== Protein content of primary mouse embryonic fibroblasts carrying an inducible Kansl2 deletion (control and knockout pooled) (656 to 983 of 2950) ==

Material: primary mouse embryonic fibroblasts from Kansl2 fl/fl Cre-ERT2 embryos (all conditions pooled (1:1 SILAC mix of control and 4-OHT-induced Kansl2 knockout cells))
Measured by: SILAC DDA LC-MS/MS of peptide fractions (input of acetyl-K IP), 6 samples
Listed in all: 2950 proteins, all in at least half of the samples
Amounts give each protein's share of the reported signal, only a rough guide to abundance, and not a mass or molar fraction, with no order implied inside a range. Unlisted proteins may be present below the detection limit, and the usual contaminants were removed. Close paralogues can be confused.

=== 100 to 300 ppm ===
Acadm, Medium-chain specific acyl-CoA dehydrogenase, mitochondrial [P45952]
Acads, Short-chain specific acyl-CoA dehydrogenase, mitochondrial [Q07417]
Acadvl, Very long-chain specific acyl-CoA dehydrogenase, mitochondrial [P50544]
Acbd3, Golgi resident protein GCP60 [Q8BMP6]
Acot13, Acyl-coenzyme A thioesterase 13 [Q9CQR4]
Acot2, Acyl-coenzyme A thioesterase 2, mitochondrial [Q9QYR9]
Actr1a, Alpha-centractin [P61164]
Adam9, Disintegrin and metalloproteinase domain-containing protein 9 [Q61072]
Aebp1, Adipocyte enhancer-binding protein 1 [Q640N1]
Afg2a, ATPase family gene 2 protein homolog A [Q3UMC0]
Aifm1, Apoptosis-inducing factor 1, mitochondrial [Q9Z0X1]
Aimp1, Aminoacyl tRNA synthase complex-interacting multifunctional protein 1 [P31230]
Ak2, Adenylate kinase 2, mitochondrial [Q9WTP6]
Akr1b1, Aldo-keto reductase family 1 member B1 [P45376]
Alcam, CD166 antigen [Q61490]
Aldh4a1, Delta-1-pyrroline-5-carboxylate dehydrogenase, mitochondrial [Q8CHT0]
Aldh7a1, Alpha-aminoadipic semialdehyde dehydrogenase [Q9DBF1]
Anpep, Aminopeptidase N [P97449]
Anxa4, Annexin A4 [P97429]
Anxa7, Annexin A7 [Q07076]
Ap1b1, AP-1 complex subunit beta-1 [O35643]
Ap2a2, AP-2 complex subunit alpha-2 [P17427]
Aplp2, Amyloid beta precursor like protein 2 [Q06335]
Arpc3, Actin-related protein 2/3 complex subunit 3 [Q9JM76]
Asns, Asparagine synthetase [glutamine-hydrolyzing] [Q61024]
Atic, Bifunctional purine biosynthesis protein ATIC [Q9CWJ9]
Atp1b3, Sodium/potassium-transporting ATPase subunit beta-3 [P97370]
Atp2b1, Plasma membrane calcium-transporting ATPase 1 [G5E829]
Atp5f1e, ATP synthase F(1) complex subunit epsilon, mitochondrial [P56382]
Atp5me, ATP synthase F(0) complex subunit e, mitochondrial [Q06185]
Atp5mg, ATP synthase F(0) complex subunit g, mitochondrial [Q9CPQ8]
Atp5pf, ATP synthase peripheral stalk subunit F6, mitochondrial [P97450]
Atp6v1h, V-type proton ATPase subunit H [Q8BVE3]
B2m, Beta-2-microglobulin [P01887]
Banf1, Barrier-to-autointegration factor [O54962]
Bzw1, eIF5-mimic protein 2 [Q9CQC6]
Camk2d, Calcium/calmodulin-dependent protein kinase type II subunit delta [Q6PHZ2]
Capg, Macrophage-capping protein [P24452]
Capza1, F-actin-capping protein subunit alpha-1 [P47753]
Capza2, F-actin-capping protein subunit alpha-2 [P47754]
Cars1, Cysteine--tRNA ligase, cytoplasmic [Q9ER72]
Cbx3, Chromobox protein homolog 3 [P23198]
Cdh2, Cadherin-2 [P15116]
Chmp4b, Charged multivesicular body protein 4b [Q9D8B3]
Cox6b1, Cytochrome c oxidase subunit 6B1 [P56391]
Cox6c, Cytochrome c oxidase subunit 6C [Q9CPQ1]
Cpt2, Carnitine O-palmitoyltransferase 2, mitochondrial [P52825]
Ctsa, Lysosomal protective protein [P16675]
Ctsz, Cathepsin Z [Q9WUU7]
Cxcl12, Stromal cell-derived factor 1 [P40224]
Cyb5r1, NADH-cytochrome b5 reductase 1 [Q9DB73]
Cyp51a1, Lanosterol 14-alpha demethylase [Q8K0C4]
Dad1, Dolichyl-diphosphooligosaccharide--protein glycosyltransferase subunit DAD1 [P61804]
Dctn1, Dynactin subunit 1 [O08788]
Dctn2, Dynactin subunit 2 [Q99KJ8]
Ddah1, N(G),N(G)-dimethylarginine dimethylaminohydrolase 1 [Q9CWS0]
Ddb1, DNA damage-binding protein 1 [Q3U1J4]
Ddx17, Probable ATP-dependent RNA helicase DDX17 [Q501J6]
Ddx21, Nucleolar RNA helicase 2 [Q9JIK5]
Decr1, 2,4-dienoyl-CoA reductase [(3E)-enoyl-CoA-producing], mitochondrial [Q9CQ62]
Dlk1, Protein delta homolog 1 [Q09163]
Dnaja2, DnaJ homolog subfamily A member 2 [Q9QYJ0]
Dnajb11, DnaJ homolog subfamily B member 11 [Q99KV1]
Dnajc10, DnaJ homolog subfamily C member 10 [Q9DC23]
Dnajc3, DnaJ homolog subfamily C member 3 [Q91YW3]
Dnpep, Aspartyl aminopeptidase [Q9Z2W0]
Dynll2, Dynein light chain 2, cytoplasmic [Q9D0M5]
Eci1, Enoyl-CoA delta isomerase 1, mitochondrial [P42125]
Eea1, Early endosome antigen 1 [Q8BL66]
Efemp1, EGF-containing fibulin-like extracellular matrix protein 1 [Q8BPB5]
Efemp2, EGF-containing fibulin-like extracellular matrix protein 2 [Q9WVJ9]
Ehd2, EH domain-containing protein 2 [Q8BH64]
Eif1a, Eukaryotic translation initiation factor 1A [Q60872]
Eif3d, Eukaryotic translation initiation factor 3 subunit D [O70194]
Eif3f, Eukaryotic translation initiation factor 3 subunit F [Q9DCH4]
Eif3g, Eukaryotic translation initiation factor 3 subunit G [Q9Z1D1]
Eif3i, Eukaryotic translation initiation factor 3 subunit I [Q9QZD9]
Eif3j1/Eif3j2, Eukaryotic translation initiation factor 3 subunit J-A [Q3UGC7]
Eif4a3, Eukaryotic initiation factor 4A-III [Q91VC3]
Eif4b, Eukaryotic translation initiation factor 4B [Q8BGD9]
Elob, Elongin-B [P62869]
Emd, Emerin [O08579]
Epb41l2, Band 4.1-like protein 2 [O70318]
Epb41l3, Band 4.1-like protein 3 [Q9WV92]
Fabp5, Fatty acid-binding protein 5 [Q05816]
Fam3c, Protein FAM3C [Q91VU0]
Farp1, FERM, ARHGEF and pleckstrin domain-containing protein 1 [F8VPU2]
Fau, Ubiquitin-like FUBI-ribosomal protein eS30 fusion protein [P62862]
Fbl, rRNA 2'-O-methyltransferase fibrillarin [P35550]
Fbln5, Fibulin-5 [Q9WVH9]
Fbn2, Fibrillin-2 [Q61555]
Fdps, Farnesyl pyrophosphate synthase [Q920E5]
Fis1, Mitochondrial fission 1 protein [Q9CQ92]
Fkbp1a, Peptidyl-prolyl cis-trans isomerase FKBP1A [P26883]
Fkbp4, Peptidyl-prolyl cis-trans isomerase FKBP4 [P30416]
Flad1, FAD synthase [Q8R123]
Flii, Protein flightless-1 homolog [Q9JJ28]
Flot2, Flotillin-2 [Q60634]
Fmr1, Fragile X messenger ribonucleoprotein 1 [P35922]
Glb1, Beta-galactosidase [P23780]
Glrx3, Glutaredoxin-3 [Q9CQM9]
Gnai3, Guanine nucleotide-binding protein G(i) subunit alpha-3 [Q9DC51]
Golgb1, Golgin B1 [E9QAH1]
Golim4, Golgi integral membrane protein 4 [Q8BXA1]
Gpi, Glucose-6-phosphate isomerase [P06745]
H1-0, Histone H1.0 [P10922]
H1-1, Histone H1.1 [P43275]
H1-3, Histone H1.3 [P43277]
H6pd, GDH/6PGL endoplasmic bifunctional protein [Q8CFX1]
Hdgf, Hepatoma-derived growth factor [P51859]
Hexa, Beta-hexosaminidase subunit alpha [P29416]
Hint1, Adenosine 5'-monophosphoramidase HINT1 [P70349]
Hk1, Hexokinase-1 [P17710]
Hnrnph2, Heterogeneous nuclear ribonucleoprotein H2 [P70333]
Hsd17b4, Peroxisomal multifunctional enzyme type 2 [P51660]
Hsph1, Heat shock protein 105 kDa [Q61699]
Igf2bp2, Insulin-like growth factor 2 mRNA-binding protein 2 [Q5SF07]
Ilf3, Interleukin enhancer-binding factor 3 [Q9Z1X4]
Impdh2, Inosine-5'-monophosphate dehydrogenase 2 [P24547]
Inf2, Inverted formin-2 [Q0GNC1]
Irgm1, Immunity-related GTPase family M protein 1 [Q60766]
Itga5, Integrin alpha-5 [P11688]
Kars1, Lysine--tRNA ligase [Q99MN1]
Khdrbs1, KH domain-containing, RNA-binding, signal transduction-associated protein 1 [Q60749]
Lamc1, Laminin subunit gamma-1 [P02468]
Lamtor1, Ragulator complex protein LAMTOR1 [Q9CQ22]
Ldlr, Low-density lipoprotein receptor [P35951]
Loxl2, Lysyl oxidase homolog 2 [P58022]
Lrrfip1, Leucine-rich repeat flightless-interacting protein 1 [Q3UZ39]
Map1b, Microtubule-associated protein 1B [P14873]
Mapk1, Mitogen-activated protein kinase 1 [P63085]
Mars1, Methionine--tRNA ligase, cytoplasmic [Q68FL6]
Mdh1, Malate dehydrogenase, cytoplasmic [P14152]
Me1, NADP-dependent malic enzyme [P06801]
Mif, Macrophage migration inhibitory factor [P34884]
Mme, Neprilysin [Q61391]
Mtap, S-methyl-5'-thioadenosine phosphorylase [Q9CQ65]
Mthfd1l, Monofunctional C1-tetrahydrofolate synthase, mitochondrial [Q3V3R1]
Myadm, Myeloid-associated differentiation marker [O35682]
Myh11, Myosin-11 [O08638]
Naca, Nascent polypeptide-associated complex subunit alpha, muscle-specific form [P70670]
Ndufa4, Cytochrome c oxidase subunit NDUFA4 [Q62425]
Nid1, Nidogen-1 [P10493]
Nomo1, BOS complex subunit NOMO1 [Q6GQT9]
Nsdhl, Sterol-4-alpha-carboxylate 3-dehydrogenase, decarboxylating [Q9R1J0]
Nsf, Vesicle-fusing ATPase [P46460]
Nsfl1c, NSFL1 cofactor p47 [Q9CZ44]
Ogdhl, 2-oxoglutarate dehydrogenase-like, mitochondrial [E9Q7L0]
P3h2, Prolyl 3-hydroxylase 2 [Q8CG71]
Palm, Paralemmin-1 [Q9Z0P4]
Park7, Parkinson disease protein 7 homolog [Q99LX0]
Pbxip1, Pre-B-cell leukemia transcription factor-interacting protein 1 [Q3TVI8]
Pc, Pyruvate carboxylase, mitochondrial [Q05920]
Pcna, Proliferating cell nuclear antigen [P17918]
Pdxdc1, Pyridoxal-dependent decarboxylase domain-containing protein 1 [Q99K01]
Pgrmc2, Membrane-associated progesterone receptor component 2 [Q80UU9]
Phldb2, Pleckstrin homology-like domain family B member 2 [Q8K1N2]
Pip4p2, Type 2 phosphatidylinositol 4,5-bisphosphate 4-phosphatase [Q9CZX7]
Plbd2, Putative phospholipase B-like 2 [Q3TCN2]
Plod1, Procollagen-lysine,2-oxoglutarate 5-dioxygenase 1 [Q9R0E2]
Pnp, Purine nucleoside phosphorylase [P23492]
Por, NADPH--cytochrome P450 reductase [P37040]
Ppp1r12a, Protein phosphatase 1 regulatory subunit 12A [Q9DBR7]
Prep, Prolyl endopeptidase [Q9QUR6]
Prkar1a, cAMP-dependent protein kinase type I-alpha regulatory subunit [Q9DBC7]
Prpf8, Pre-mRNA-processing-splicing factor 8 [Q99PV0]
Psma1, Proteasome subunit alpha type-1 [Q9R1P4]
Psma2, Proteasome subunit alpha type-2 [P49722]
Psmb1, Proteasome subunit beta type-1 [O09061]
Psmb2, Proteasome subunit beta type-2 [Q9R1P3]
Psmb7, Proteasome subunit beta type-7 [P70195]
Psmc1, 26S proteasome regulatory subunit 4 [P62192]
Psmc6, 26S proteasome regulatory subunit 10B [P62334]
Psmd12, 26S proteasome non-ATPase regulatory subunit 12 [Q9D8W5]
Psmd4, 26S proteasome non-ATPase regulatory subunit 4 [O35226]
Psmd6, 26S proteasome non-ATPase regulatory subunit 6 [Q99JI4]
Pttg1ip, Pituitary tumor-transforming gene 1 protein-interacting protein [Q8R143]
Puf60, Poly(U)-binding-splicing factor PUF60 [Q3UEB3]
Pycr1, Pyrroline-5-carboxylate reductase 1, mitochondrial [Q922W5]
Pygb, Glycogen phosphorylase, brain form [Q8CI94]
Rab14, Ras-related protein Rab-14 [Q91V41]
Rab21, Ras-related protein Rab-21 [P35282]
Rad23b, UV excision repair protein RAD23 homolog B [P54728]
Raly, RNA-binding protein Raly [Q64012]
Ranbp1, Ran-specific GTPase-activating protein [P34022]
Ranbp2, E3 SUMO-protein ligase RanBP2 [Q9ERU9]
Rangap1, Ran GTPase-activating protein 1 [P46061]
Rhog, Rho-related GTP-binding protein RhoG [P84096]
Rpl38, Large ribosomal subunit protein eL38 [Q9JJI8]
Rps23, Small ribosomal subunit protein uS12 [P62267]
Rps29, Small ribosomal subunit protein uS14 [P62274]
Rtn3, Reticulon-3 [Q9ES97]
Sarnp, SAP domain-containing ribonucleoprotein [Q9D1J3]
Sars1, Serine--tRNA ligase, cytoplasmic [P26638]
Scfd1, Sec1 family domain-containing protein 1 [Q8BRF7]
Sec13, Protein SEC13 homolog [Q9D1M0]
Sec23a, Protein transport protein Sec23A [Q01405]
Sec63, Translocation protein SEC63 homolog [Q8VHE0]
Septin9, Septin-9 [Q80UG5]
Serbp1, SERPINE1 mRNA-binding protein 1 [Q9CY58]
Serpine1, Plasminogen activator inhibitor 1 [P22777]
Serpine2, Glia-derived nexin [Q07235]
Set, Protein SET [Q9EQU5]
Sf3b1, Splicing factor 3B subunit 1 [Q99NB9]
Sfn, 14-3-3 protein sigma [O70456]
Sh3bgrl, Adapter Sh3bgrl [Q9JJU8]
Slc12a2, Solute carrier family 12 member 2 [P55012]
Slc25a1, Tricarboxylate transport protein, mitochondrial [Q8JZU2]
Slc25a11, Mitochondrial 2-oxoglutarate/malate carrier protein [Q9CR62]
Slc25a12, Electrogenic aspartate/glutamate antiporter SLC25A12, mitochondrial [Q8BH59]
Slc25a24, Mitochondrial adenyl nucleotide antiporter SLC25A24 [Q8BMD8]
Slc7a5, Large neutral amino acids transporter small subunit 1 [Q9Z127]
Snrpa, U1 small nuclear ribonucleoprotein A [Q62189]
Snrpf, Small nuclear ribonucleoprotein F [P62307]
Snx3, Sorting nexin-3 [O70492]
Sod2, Superoxide dismutase [Mn], mitochondrial [P09671]
Spata31h1, SPATA31 subfamily H member 1 [E9Q0G0]
Spcs3, Signal peptidase complex subunit 3 [Q6ZWQ7]
Srpra, Signal recognition particle receptor subunit alpha [Q9DBG7]
Srsf6, Serine/arginine-rich splicing factor 6 [Q3TWW8]
Ssr4, Translocon-associated protein subunit delta [Q62186]
Strap, Serine-threonine kinase receptor-associated protein [Q9Z1Z2]
Strn3, Striatin-3 [Q9ERG2]
Stx12, Syntaxin-12 [Q9ER00]
Stx7, Syntaxin-7 [O70439]
Suclg1, Succinate--CoA ligase [ADP/GDP-forming] subunit alpha, mitochondrial [Q9WUM5]
Sugt1, Protein SGT1 homolog [Q9CX34]
Sypl1, Synaptophysin-like protein 1 [O09117]
Tars1, Threonine--tRNA ligase 1, cytoplasmic [Q9D0R2]
Thbs2, Thrombospondin-2 [Q03350]
Thrap3, Thyroid hormone receptor-associated protein 3 [Q569Z6]
Timm13, Mitochondrial import inner membrane translocase subunit Tim13 [P62075]
Timp2, Metalloproteinase inhibitor 2 [P25785]
Tm9sf4, Transmembrane 9 superfamily member 4 [Q8BH24]
Tmed2, Transmembrane emp24 domain-containing protein 2 [Q9R0Q3]
Tmed7, Transmembrane emp24 domain-containing protein 7 [E9Q7G1]
Tmem43, Transmembrane protein 43 [Q9DBS1]
Tmem59, Transmembrane protein 59 [Q9QY73]
Tmod3, Tropomodulin-3 [Q9JHJ0]
Tmpo, Lamina-associated polypeptide 2, isoforms beta/delta/epsilon/gamma [Q61029]
Tmx3, Protein disulfide-isomerase TMX3 [Q8BXZ1]
Tnpo1, Transportin-1 [Q8BFY9]
Tomm22, Mitochondrial import receptor subunit TOM22 homolog [Q9CPQ3]
Tomm70, Mitochondrial import receptor subunit TOM70 [Q9CZW5]
Top2b, DNA topoisomerase 2-beta [Q64511]
Tor1aip1, Torsin-1A-interacting protein 1 [Q921T2]
Tpp1, Tripeptidyl-peptidase 1 [O89023]
Tpr, Nucleoprotein TPR [F6ZDS4]
Trap1, Heat shock protein 75 kDa, mitochondrial [Q9CQN1]
Txndc12, Thioredoxin domain-containing protein 12 [Q9CQU0]
Txnrd1, Thioredoxin reductase 1, cytoplasmic [Q9JMH6]
U2af1/U2af1l4, Splicing factor U2AF 35 kDa subunit [Q9D883]
U2af2, Splicing factor U2AF 65 kDa subunit [P26369]
Ube2n, Ubiquitin-conjugating enzyme E2 N [P61089]
Ugdh, UDP-glucose 6-dehydrogenase [O70475]
Ugp2, UTP--glucose-1-phosphate uridylyltransferase [Q91ZJ5]
Usp5, Ubiquitin carboxyl-terminal hydrolase 5 [P56399]
Vti1b, Vesicle transport through interaction with t-SNAREs homolog 1B [O88384]

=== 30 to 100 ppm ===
Acaa2, 3-ketoacyl-CoA thiolase, mitochondrial [Q8BWT1]
Adh5, Alcohol dehydrogenase class-3 [P28474]
Ak3, GTP:AMP phosphotransferase AK3, mitochondrial [Q9WTP7]
Arf5, ADP-ribosylation factor 5 [P84084]
Atp1b1, Sodium/potassium-transporting ATPase subunit beta-1 [P14094]
Bclaf1, Bcl-2-associated transcription factor 1 [Q8K019]
Cfl2, Cofilin-2 [P45591]
Chchd3, MICOS complex subunit Mic19 [Q9CRB9]
Ckb, Creatine kinase B-type [Q04447]
Csde1, Cold shock domain-containing protein E1 [Q91W50]
Cstb, Cystatin-B [Q62426]
Cyp20a1, Cytochrome P450 20A1 [Q8BKE6]
Dag1, Dystroglycan 1 [Q62165]
Dbi, Acyl-CoA-binding protein [P31786]
Ddr2, Discoidin domain-containing receptor 2 [Q62371]
Dync1i2, Cytoplasmic dynein 1 intermediate chain 2 [O88487]
Eif3h, Eukaryotic translation initiation factor 3 subunit H [Q91WK2]
Eif4h, Eukaryotic translation initiation factor 4H [Q9WUK2]
Eif6, Eukaryotic translation initiation factor 6 [O55135]
Etf1, Eukaryotic peptide chain release factor subunit 1 [Q8BWY3]
Fubp1, Far upstream element-binding protein 1 [Q91WJ8]
Grb10, Growth factor receptor-bound protein 10 [Q60760]
Gstm2/Gstm7, Glutathione S-transferase Mu 2 [P15626]
Hexb, Beta-hexosaminidase subunit beta [P20060]
Idh3g, Isocitrate dehydrogenase [NAD] subunit gamma 1, mitochondrial [P70404]
Idi1, Isopentenyl-diphosphate Delta-isomerase 1 [P58044]
Ilk, Scaffold protein ILK [O55222]
Impact, Protein IMPACT [O55091]
Itgb6, Integrin beta-6 [Q9Z0T9]
Itm2c, Integral membrane protein 2C [Q91VK4]
Ivd, Isovaleryl-CoA dehydrogenase, mitochondrial [Q9JHI5]
Lamtor2, Ragulator complex protein LAMTOR2 [Q9JHS3]
Lap3, Cytosol aminopeptidase [Q9CPY7]
Ldhb, L-lactate dehydrogenase B chain [P16125]
Man2a1, Alpha-mannosidase 2 [P27046]
Mydgf, Myeloid-derived growth factor [Q9CPT4]
Ndufa10, NADH dehydrogenase [ubiquinone] 1 alpha subcomplex subunit 10, mitochondrial [Q99LC3]
Ndufv1, NADH dehydrogenase [ubiquinone] flavoprotein 1, mitochondrial [Q91YT0]
Nes, Nestin [Q6P5H2]
Niban2, Protein Niban 2 [Q8R1F1]
Npc1, NPC intracellular cholesterol transporter 1 [O35604]
Nup93, Nuclear pore complex protein Nup93 [Q8BJ71]
Pabpc4, Polyadenylate-binding protein [Q91YZ8]
Pafah1b1, Platelet-activating factor acetylhydrolase IB subunit beta [P63005]
Pakap, Paralemmin A kinase anchor protein [F7AA26]
Plxdc2, Plexin domain-containing protein 2 [Q9DC11]
Ptgr3, Prostaglandin reductase-3 [Q8BGC4]
Pycr2, Pyrroline-5-carboxylate reductase 2 [Q922Q4]
Rala, Ras-related protein Ral-A [P63321]
Rap2c, Ras-related protein Rap-2c [Q8BU31]
Rbm14, RNA-binding protein 14 [Q8C2Q3]
Rps17, Small ribosomal subunit protein eS17 [P63276]
Ruvbl1, RuvB-like 1 [P60122]
S100a4, Protein S100-A4 [P07091]
Sec24d, SEC24 homolog D, COPII coat complex component [Q6NXL1]
Selenof, Selenoprotein F [Q9ERR7]
Skp1, S-phase kinase-associated protein 1 [Q9WTX5]
Slc12a4, Solute carrier family 12 member 4 [Q9JIS8]
Snrnp200, U5 small nuclear ribonucleoprotein 200 kDa helicase [Q6P4T2]
Snrnp70, U1 small nuclear ribonucleoprotein 70 kDa [Q62376]
Snrpb/Snrpn, Small nuclear ribonucleoprotein-associated protein B [P27048]
Snrpd3, Small nuclear ribonucleoprotein Sm D3 [P62320]
Srrm2, Serine/arginine repetitive matrix protein 2 [Q8BTI8]
Stom, Stomatin [P54116]
Taldo1, Transaldolase [Q93092]
Tubb6, Tubulin beta-6 chain [Q922F4]
Uap1l1, UDP-N-acetylhexosamine pyrophosphorylase-like protein 1 [Q3TW96]
Vps26a, Vacuolar protein sorting-associated protein 26A [P40336]
Vps29, Vacuolar protein sorting-associated protein 29 [Q9QZ88]
Ybx3, Y-box-binding protein 3 [Q9JKB3]